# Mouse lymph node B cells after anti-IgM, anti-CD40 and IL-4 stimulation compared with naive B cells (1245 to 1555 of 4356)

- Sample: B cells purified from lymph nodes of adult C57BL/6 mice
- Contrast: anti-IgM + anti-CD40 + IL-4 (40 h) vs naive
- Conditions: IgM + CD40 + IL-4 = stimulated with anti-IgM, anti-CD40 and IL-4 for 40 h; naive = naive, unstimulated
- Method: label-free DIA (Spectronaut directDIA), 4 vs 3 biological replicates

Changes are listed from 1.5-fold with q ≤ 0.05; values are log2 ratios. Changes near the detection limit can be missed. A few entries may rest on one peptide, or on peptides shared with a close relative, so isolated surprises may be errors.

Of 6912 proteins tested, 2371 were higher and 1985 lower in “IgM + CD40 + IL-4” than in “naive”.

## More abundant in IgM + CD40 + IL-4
- Msto1 (Protein misato homolog 1) — +2.0
- Nip7 (60S ribosome subunit biogenesis protein NIP7 homolog) — +2.0
- Eef1akmt1 (EEF1A lysine methyltransferase 1) — +2.0
- Psmg2 (Proteasome assembly chaperone 2) — +2.0
- Ipo11 (Importin-11) — +2.0
- Ipo4 (Importin-4) — +2.0
- Snap47 (Synaptosomal-associated protein 47) — +2.0
- Desi1 (Desumoylating isopeptidase 1) — +2.0
- Pfdn5 (Prefoldin subunit 5) — +2.0
- Ivns1abp (Influenza virus NS1A-binding protein homolog) — +2.0
- Gigyf2 (GRB10-interacting GYF protein 2) — +2.0
- Caprin1 (Caprin-1) — +2.0
- Mterf4 (Transcription termination factor 4, mitochondrial) — +2.0
- Serbp1 (SERPINE1 mRNA-binding protein 1) — +2.0
- Psmb5 (Proteasome subunit beta type-5) — +2.0
- Mvk (Mevalonate kinase) — +2.0
- Dhrsx (Polyprenol dehydrogenase) — +2.0
- Fubp3 (A2Far upstream element (FUSE) binding protein 3) — +2.0
- Dennd11 (DENN domain-containing protein 11) — +2.0
- Gpcpd1 (Glycerophosphocholine phosphodiesterase GPCPD1) — +2.0
- Katna1 (Katanin p60 ATPase-containing subunit A1) — +2.0
- Acox1 (Peroxisomal acyl-coenzyme A oxidase 1) — +2.0
- Clcn3 (H(+)/Cl(-) exchange transporter 3) — +2.0
- Ccs (Copper chaperone for superoxide dismutase) — +2.0
- Cep63 (Centrosomal protein of 63 kDa) — +2.0
- Phf20 (PHD finger protein 20) — +2.0
- Ppan (Suppressor of SWI4 1 homolog) — +2.0
- Rbis (Ribosomal biogenesis factor) — +2.0
- Uqcc1 (Ubiquinol-cytochrome c reductase complex assembly factor 1) — +2.0
- Cfap298 (Cilia- and flagella-associated protein 298) — +2.0
- Kpna3 (Importin subunit alpha-4) — +2.0
- Thada (tRNA (32-2'-O)-methyltransferase regulator THADA) — +2.0
- Ugdh (UDP-glucose 6-dehydrogenase) — +2.0
- Gaa (Lysosomal alpha-glucosidase) — +2.0
- Mapk8 (Mitogen-activated protein kinase 8) — +2.0
- G3bp2 (Ras GTPase-activating protein-binding protein 2) — +2.0
- Slc38a1 (Sodium-coupled neutral amino acid symporter 1) — +2.0
- Rpl27a (Large ribosomal subunit protein uL15) — +2.0
- Trmt10a (tRNA methyltransferase 10 homolog A) — +2.0
- Cox15 (Heme A synthase COX15) — +2.0
- Gstcd (Glutathione S-transferase C-terminal domain-containing protein) — +2.0
- Etf1 (Eukaryotic peptide chain release factor subunit 1) — +2.0
- Lias (Lipoyl synthase, mitochondrial) — +2.0
- Marcksl1 (MARCKS-related protein) — +2.0
- Rasa4 (Ras GTPase-activating protein 4) — +2.0
- H2-T23 (H-2 class I histocompatibility antigen, D-37 alpha chain) — +2.0
- Fam162a (Protein FAM162A) — +2.0
- Atr (Serine/threonine-protein kinase ATR) — +2.0
- Casp3 (Caspase-3) — +2.0
- Umps (Uridine 5'-monophosphate synthase) — +1.9
- Aasdhppt (L-aminoadipate-semialdehyde dehydrogenase-phosphopantetheinyl transferase) — +1.9
- Tubb5 (Tubulin beta-5 chain) — +1.9
- Erc1 (ELKS/Rab6-interacting/CAST family member 1) — +1.9
- Ube2d3 (Ubiquitin-conjugating enzyme E2 D3) — +1.9
- Hspa9 (Stress-70 protein, mitochondrial) — +1.9
- Carmil1 (F-actin-uncapping protein LRRC16A) — +1.9
- Peds1 (Plasmanylethanolamine desaturase 1) — +1.9
- Dnajb12 (DnaJ homolog subfamily B member 12) — +1.9
- Ppa1 (Inorganic pyrophosphatase) — +1.9
- Pank3 (Pantothenate kinase 3) — +1.9
- Aacs (Acetoacetyl-CoA synthetase) — +1.9
- Utp3 (Something about silencing protein 10) — +1.9
- Hypk (Huntingtin-interacting protein K) — +1.9
- Zmym1 (A2A7Zinc finger, MYM domain containing 1) — +1.9
- Usp22 (Ubiquitin carboxyl-terminal hydrolase 22) — +1.9
- Aggf1 (Angiogenic factor with G patch and FHA domains 1) — +1.9
- Ldha (L-lactate dehydrogenase A chain) — +1.9
- Sco2 (Protein SCO2 homolog, mitochondrial) — +1.9
- Ipo5 (Importin-5) — +1.9
- Znf330 (Zinc finger protein 330) — +1.9
- Bms1 (Q6BMS1 homolog, ribosome assembly protein (Yeast)) — +1.9
- Arfip2 (Arfaptin-2) — +1.9
- Fau (Ubiquitin-like FUBI-ribosomal protein eS30 fusion protein) — +1.9
- Mknk2 (MAP kinase-interacting serine/threonine-protein kinase 2) — +1.9
- Npc2 (NPC intracellular cholesterol transporter 2) — +1.9
- Cinp (Cyclin-dependent kinase 2-interacting protein) — +1.9
- Jak2 (Tyrosine-protein kinase JAK2) — +1.9
- Gtf2e1 (General transcription factor IIE subunit 1) — +1.9
- Abhd6 (Monoacylglycerol lipase ABHD6) — +1.9
- Pdcd11 (Protein RRP5 homolog) — +1.9
- Gsto1 (Glutathione S-transferase omega-1) — +1.9
- Lrrc40 (Leucine-rich repeat-containing protein 40) — +1.9
- Mrpl32 (Large ribosomal subunit protein bL32m) — +1.9
- Usp34 (Ubiquitin carboxyl-terminal hydrolase 34) — +1.9
- Mbnl3 (Muscleblind-like protein 3) — +1.9
- Ece1 (Endothelin-converting enzyme 1) — +1.9
- Tmem256 (Transmembrane protein 256) — +1.9
- Alcam (CD166 antigen) — +1.9
- Rpl35 (Large ribosomal subunit protein uL29) — +1.9
- Elovl5 (Very long chain fatty acid elongase 5) — +1.9
- Rwdd4 (RWD domain-containing protein 4) — +1.9
- Nt5dc3 (5'-nucleotidase domain-containing protein 3) — +1.9
- Ppp1r14b (Protein phosphatase 1 regulatory subunit 14B) — +1.9
- Sacs (Sacsin) — +1.9
- Tle4 (Transducin-like enhancer protein 4) — +1.9
- Rsl1d1 (Ribosomal L1 domain-containing protein 1) — +1.9
- Dnajc24 (DnaJ homolog subfamily C member 24) — +1.9
- Znf106 (Zinc finger protein 106) — +1.9
- Timm21 (Mitochondrial import inner membrane translocase subunit Tim21) — +1.9
- Ogfod3 (2-oxoglutarate and iron-dependent oxygenase domain-containing protein 3) — +1.9
- Bdh1 (D-beta-hydroxybutyrate dehydrogenase, mitochondrial) — +1.9
- Stambp (STAM-binding protein) — +1.9
- Gtpbp6 (Putative GTP-binding protein 6) — +1.9
- Iars1 (Isoleucine--tRNA ligase, cytoplasmic) — +1.9
- Atpaf2 (ATP synthase mitochondrial F1 complex assembly factor 2) — +1.9
- Ammecr1 (Nuclear protein AMMECR1) — +1.9
- Rnf115 (E3 ubiquitin-protein ligase RNF115) — +1.9
- Psme3 (Proteasome activator complex subunit 3) — +1.9
- Gusb (Beta-glucuronidase) — +1.9
- Fastkd2 (FAST kinase domain-containing protein 2, mitochondrial) — +1.9
- Paics (Bifunctional phosphoribosylaminoimidazole carboxylase/phosphoribosylaminoimidazole succinocarboxamide synthetase) — +1.9
- Pcyox1l (Prenylcysteine oxidase 1-like) — +1.9
- Eef1g (Elongation factor 1-gamma) — +1.9
- Pkm (Pyruvate kinase PKM) — +1.9
- Slc1a5 (Neutral amino acid transporter B(0)) — +1.9
- Basp1 (Brain acid soluble protein 1) — +1.9
- Fastkd5 (FAST kinase domain-containing protein 5, mitochondrial) — +1.8
- Atrip (ATR-interacting protein) — +1.8
- Orc2 (Origin recognition complex subunit 2) — +1.8
- Nxn (Nucleoredoxin) — +1.8
- Foxk2 (Forkhead box protein K2) — +1.8
- Usp32 (Ubiquitin carboxyl-terminal hydrolase 32) — +1.8
- Rabgap1l (Rab GTPase-activating protein 1-like) — +1.8
- Tyw1 (S-adenosyl-L-methionine-dependent tRNA 4-demethylwyosine synthase TYW1) — +1.8
- Slc33a1 (Acetyl-coenzyme A transporter 1) — +1.8
- Nsd1 (Histone-lysine N-methyltransferase, H3 lysine-36 specific) — +1.8
- Dnase2 (Deoxyribonuclease-2-alpha) — +1.8
- Amfr (E3 ubiquitin-protein ligase AMFR) — +1.8
- Lamtor5 (Ragulator complex protein LAMTOR5) — +1.8
- Pcgf6 (Polycomb group RING finger protein 6) — +1.8
- Mrps10 (Small ribosomal subunit protein uS10m) — +1.8
- Lin7c (Protein lin-7 homolog C) — +1.8
- Fbxl6 (F-box/LRR-repeat protein 6) — +1.8
- Vcpkmt (Protein N-lysine methyltransferase METTL21D) — +1.8
- Sdf4 (45 kDa calcium-binding protein) — +1.8
- Gins2 (DNA replication complex GINS protein PSF2) — +1.8
- Znf511 (Zinc finger protein 511) — +1.8
- Galns (N-acetylgalactosamine-6-sulfatase) — +1.8
- Secisbp2 (Selenocysteine insertion sequence-binding protein 2) — +1.8
- Pdk2 ([Pyruvate dehydrogenase (acetyl-transferring)] kinase isozyme 2, mitochondrial) — +1.8
- Galk1 (Galactokinase) — +1.8
- Vps26b (Vacuolar protein sorting-associated protein 26B) — +1.8
- Imp4 (U3 small nucleolar ribonucleoprotein protein IMP4) — +1.8
- Sqstm1 (Sequestosome-1) — +1.8
- Ppfibp2 (Liprin-beta-2) — +1.8
- Stub1 (E3 ubiquitin-protein ligase CHIP) — +1.8
- Bola2 (BolA-like protein 2) — +1.8
- Slc2a1 (Solute carrier family 2, facilitated glucose transporter member 1) — +1.8
- Pex6 (Peroxisomal ATPase PEX6) — +1.8
- Ktn1 (Kinectin) — +1.8
- Nfu1 (NFU1 iron-sulfur cluster scaffold homolog, mitochondrial) — +1.8
- Icam1 (Intercellular adhesion molecule 1) — +1.8
- Fam177a1 (Protein FAM177A1) — +1.8
- Nmt1 (Glycylpeptide N-tetradecanoyltransferase 1) — +1.8
- Srpra (Signal recognition particle receptor subunit alpha) — +1.8

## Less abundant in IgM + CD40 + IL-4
- Tlr9 (Toll-like receptor 9) — -2.1
- Snx29 (Sorting nexin-29) — -2.1
- Map4k4 (Mitogen-activated protein kinase kinase kinase kinase 4) — -2.1
- Stk11ip (Serine/threonine-protein kinase 11-interacting protein) — -2.1
- Dap (Death-associated protein 1) — -2.1
- Ntaq1 (Protein N-terminal glutamine amidohydrolase) — -2.1
- Tmem163 (Transmembrane protein 163) — -2.1
- Kctd18 (Q6Kctd18 protein) — -2.1
- Plgrkt (Plasminogen receptor (KT)) — -2.1
- Sord (Sorbitol dehydrogenase) — -2.1
- Cbx1 (Chromobox protein homolog 1) — -2.1
- Acot2 (Acyl-coenzyme A thioesterase 2, mitochondrial) — -2.1
- Btla (B- and T-lymphocyte attenuator) — -2.1
- Lrch4 (Leucine-rich repeat and calponin homology domain-containing protein 4) — -2.1
- Rps6ka4 (Ribosomal protein S6 kinase alpha-4) — -2.1
- Rab4b (Ras-related protein Rab-4B) — -2.1
- Mdh1 (Malate dehydrogenase, cytoplasmic) — -2.1
- Fis1 (Mitochondrial fission 1 protein) — -2.1
- Lmnb1 (Lamin-B1) — -2.1
- Coro7 (Coronin-7) — -2.1
- Dffa (DNA fragmentation factor subunit alpha) — -2.1
- Fchsd1 (F-BAR and double SH3 domains protein 1) — -2.1
- Znf740 (Zinc finger protein 740) — -2.1
- Hmgn1 (Non-histone chromosomal protein HMG-14) — -2.1
- Tmx4 (Thioredoxin-related transmembrane protein 4) — -2.1
- Wdr13 (WD repeat-containing protein 13) — -2.1
- Nudt18 (8-oxo-dGDP phosphatase NUDT18) — -2.1
- Rfx5 (DNA-binding protein Rfx5) — -2.1
- P2rx4 (P2X purinoceptor 4) — -2.1
- Flna (Filamin-A) — -2.1
- Crem (cAMP-responsive element modulator) — -2.1
- Sipa1 (Signal-induced proliferation-associated protein 1) — -2.1
- Nfyb (Nuclear transcription factor Y subunit beta) — -2.1
- Nqo2 (Ribosyldihydronicotinamide dehydrogenase [quinone]) — -2.1
- Sun2 (SUN domain-containing protein 2) — -2.1
- Heca (Q3V1Hdc homolog, cell cycle regulator) — -2.1
- Pnkp (Bifunctional polynucleotide phosphatase/kinase) — -2.1
- Rps6kb2 (Ribosomal protein S6 kinase beta-2) — -2.1
- Cdk19 (Cyclin-dependent kinase 19) — -2.1
- Atp6v0a2 (V-type proton ATPase 116 kDa subunit a 2) — -2.1
- Abraxas1 (BRCA1-A complex subunit Abraxas 1) — -2.1
- Mgmt (Methylated-DNA--protein-cysteine methyltransferase) — -2.1
- Pibf1 (E9Q6Progesterone immunomodulatory binding factor 1) — -2.1
- P01680 (Ig kappa chain V-IV region S107B) — -2.1
- Card6 (E9Caspase recruitment domain family, member 6) — -2.1
- Q8VE95 (UPF0598 protein C8orf82 homolog) — -2.1
- Lactb (Serine beta-lactamase-like protein LACTB, mitochondrial) — -2.1
- Sema4d (Semaphorin-4D) — -2.1
- Gripap1 (GRIP1-associated protein 1) — -2.1
- Prdx5 (Peroxiredoxin-5, mitochondrial) — -2.1
- Arhgap9 (Q8Rho GTPase activating protein 9) — -2.1
- Hivep2 (Transcription factor HIVEP2) — -2.1
- Pbxip1 (Pre-B-cell leukemia transcription factor-interacting protein 1) — -2.1
- Tmem43 (Transmembrane protein 43) — -2.1
- Hectd3 (E3 ubiquitin-protein ligase HECTD3) — -2.1
- Cotl1 (Coactosin-like protein) — -2.1
- Zdbf2 (DBF4-type zinc finger-containing protein 2 homolog) — -2.0
- Pax5 (Paired box protein Pax-5) — -2.0
- Mindy1 (Ubiquitin carboxyl-terminal hydrolase MINDY-1) — -2.0
- Ebf1 (Transcription factor COE1) — -2.0
- Rprd1b (Regulation of nuclear pre-mRNA domain-containing protein 1B) — -2.0
- Fam107b (Protein FAM107B) — -2.0
- Ablim1 (Actin-binding LIM protein 1) — -2.0
- Arhgap25 (Rho GTPase-activating protein 25) — -2.0
- Xpc (DNA repair protein complementing XP-C cells homolog) — -2.0
- Srd5a3 (Polyprenal reductase) — -2.0
- Gtpbp3 (5-taurinomethyluridine-[tRNA] synthase subunit GTPB3, mitochondrial) — -2.0
- Tmsb4x (Thymosin beta-4) — -2.0
- Rgs19 (Regulator of G-protein signaling 19) — -2.0
- Atp2a3 (Sarcoplasmic/endoplasmic reticulum calcium ATPase 3) — -2.0
- Ighv1-69 (A0A075B5Immunoglobulin heavy variable 1-69) — -2.0
- Ncoa1 (Nuclear receptor coactivator 1) — -2.0
- Fcgr2 (Low affinity immunoglobulin gamma Fc region receptor II) — -2.0
- Nccrp1 (F-box only protein 50) — -2.0
- Ppp1r18 (Phostensin) — -2.0
- Abhd14b (Putative protein-lysine deacylase ABHD14B) — -2.0
- Arap1 (Arf-GAP with Rho-GAP domain, ANK repeat and PH domain-containing protein 1) — -2.0
- Kcnab2 (Voltage-gated potassium channel subunit beta-2) — -2.0
- Wdr81 (WD repeat-containing protein 81) — -2.0
- Tma7 (Translation machinery-associated protein 7) — -2.0
- Cnrip1 (CB1 cannabinoid receptor-interacting protein 1) — -2.0
- Csk (Tyrosine-protein kinase CSK) — -2.0
- Dcxr (L-xylulose reductase) — -2.0
- Gimap6 (GTPase IMAP family member 6) — -2.0
- Borcs6 (BLOC-1-related complex subunit 6) — -2.0
- Mug1 (Murinoglobulin-1) — -2.0
- Ano10 (Anoctamin-10) — -2.0
- H1-3 (Histone H1.3) — -2.0
- Q9D937 (Uncharacterized protein C11orf98 homolog) — -2.0
- Nr3c1 (Glucocorticoid receptor) — -2.0
- Mlycd (Malonyl-CoA decarboxylase, mitochondrial) — -2.0
- Abcg3 (ATP-binding cassette sub-family G member 3) — -2.0
- Taldo1 (Transaldolase) — -2.0
- Gba2 (Non-lysosomal glucosylceramidase) — -2.0
- Cmas (N-acylneuraminate cytidylyltransferase) — -2.0
- Cd47 (Leukocyte surface antigen CD47) — -2.0
- Lmo2 (Rhombotin-2) — -2.0
- Sts (Steryl-sulfatase) — -2.0
- Tmub1 (Transmembrane and ubiquitin-like domain-containing protein 1) — -2.0
- Acad10 (Acyl-CoA dehydrogenase family member 10) — -2.0
- Gpx1 (Glutathione peroxidase 1) — -1.9
- Cst3 (Cystatin-C) — -1.9
- Ncf4 (Neutrophil cytosol factor 4) — -1.9
- Park7 (Parkinson disease protein 7 homolog) — -1.9
- Ago1 (Protein argonaute-1) — -1.9
- Uba7 (Ubiquitin-like modifier-activating enzyme 7) — -1.9
- Map4k2 (Mitogen-activated protein kinase kinase kinase kinase 2) — -1.9
- Xaf1 (XIAP-associated factor 1) — -1.9
- Bles03 (UPF0696 protein C11orf68 homolog) — -1.9
- Filip1l (Filamin A-interacting protein 1-like) — -1.9
- Adcy7 (Adenylate cyclase type 7) — -1.9
- H2ac21 (Histone H2A type 2-B) — -1.9
- Kat6a (Histone acetyltransferase KAT6A) — -1.9
- RtcA (RNA 3'-terminal phosphate cyclase) — -1.9
- Hmga1 (High mobility group protein HMG-I/HMG-Y) — -1.9
- Daxx (Death domain-associated protein 6) — -1.9
- Gimap8 (GTPase IMAP family member 8) — -1.9
- Dhx40 (Probable ATP-dependent RNA helicase DHX40) — -1.9
- Slc27a4 (Long-chain fatty acid transport protein 4) — -1.9
- Hsdl1 (Inactive hydroxysteroid dehydrogenase-like protein 1) — -1.9
- Ptgr3 (Prostaglandin reductase-3) — -1.9
- Arap2 (Arf-GAP with Rho-GAP domain, ANK repeat and PH domain-containing protein 2) — -1.9
- Scly (Selenocysteine lyase) — -1.9
- Nipsnap2 (Protein NipSnap homolog 2) — -1.9
- Slc12a6 (Solute carrier family 12 member 6) — -1.9
- Iah1 (Isoamyl acetate-hydrolyzing esterase 1 homolog) — -1.9
- Pou2f2 (POU domain, class 2, transcription factor 2) — -1.9
- Coro1a (Coronin-1A) — -1.9
- H1-0 (Histone H1.0) — -1.9
- Plg (Plasminogen) — -1.9
- Inpp5f (Phosphatidylinositide phosphatase SAC2) — -1.9
- Irf2 (Interferon regulatory factor 2) — -1.9
- Sdf2 (Stromal cell-derived factor 2) — -1.9
- Dennd2d (DENN domain-containing protein 2D) — -1.9
- Ulk3 (Serine/threonine-protein kinase ULK3) — -1.9
- Szt2 (KICSTOR complex protein SZT2) — -1.9
- Foxo1 (Forkhead box protein O1) — -1.9
- Ahnak (E9AHNAK nucleoprotein (desmoyokin)) — -1.9
- Ino80 (Chromatin-remodeling ATPase INO80) — -1.9
- Tgfbrap1 (Transforming growth factor-beta receptor-associated protein 1) — -1.9
- Rbm48 (RNA-binding protein 48) — -1.9
- Wdr47 (WD repeat-containing protein 47) — -1.9
- Rras (Ras-related protein R-Ras) — -1.9
- Tf (Serotransferrin) — -1.9
- Ap5z1 (AP-5 complex subunit zeta-1) — -1.9
- Rab5b (Ras-related protein Rab-5B) — -1.9
- Rab2b (Ras-related protein Rab-2B) — -1.9
- Msn (Moesin) — -1.9
- Pold4 (DNA polymerase delta subunit 4) — -1.9
- Lsp1 (Lymphocyte-specific protein 1) — -1.9
- Icam2 (Intercellular adhesion molecule 2) — -1.9
- Tprkb (EKC/KEOPS complex subunit Tprkb) — -1.9
- Msl3 (MSL complex subunit 3) — -1.9
- Dusp28 (Dual specificity phosphatase 28) — -1.9
- Comp (Cartilage oligomeric matrix protein) — -1.8
- Rcsd1 (CapZ-interacting protein) — -1.8